== NUMA1 nuclear mitotic apparatus protein 1 isoform X1, Cavia porcellus ==

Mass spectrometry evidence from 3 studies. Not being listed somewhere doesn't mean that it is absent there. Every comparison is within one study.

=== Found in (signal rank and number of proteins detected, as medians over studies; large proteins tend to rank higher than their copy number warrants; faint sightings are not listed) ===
* retina	#33 of 6600 (1 study)
* cochlea	#610 of 1300 (1 study)

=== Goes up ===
* left ventricle free wall of guinea pig hearts; aortic constriction plus isoproterenol heart failure vs sham control: 1.3x (n=4)

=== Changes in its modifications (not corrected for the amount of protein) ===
* S1822 phosphorylation (XP_005000803.2): left ventricle free wall of guinea pig hearts; aortic constriction plus isoproterenol heart failure vs sham control: 1.4x lower (n=4)